LOC100809656 glutamate--tRNA ligase, Glycine max

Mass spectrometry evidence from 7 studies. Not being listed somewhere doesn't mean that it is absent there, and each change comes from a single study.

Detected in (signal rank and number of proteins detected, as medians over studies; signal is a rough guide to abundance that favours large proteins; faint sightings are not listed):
  seed [no. 820 of 3500 (1 study)]
  tofu [no. 520 of 1300 (1 study)]
  radicle [no. 800 of 3100 (1 study)]
  alternative protein food [no. 1100 of 4300 (1 study)]
  miso (microbial community with Glycine max) [no. 600 of 1200 (1 study)]
  leaf [no. 1700 of 4500 (2 studies, 1100 to 2300)]
  root [no. 2600 of 5500 (1 study)]

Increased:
  flooding (2 days) vs non-flooded, in wild type, in roots including hypocotyl of 4-day-old soybean seedlings, cultivar Enrei: 1.6× (n=3)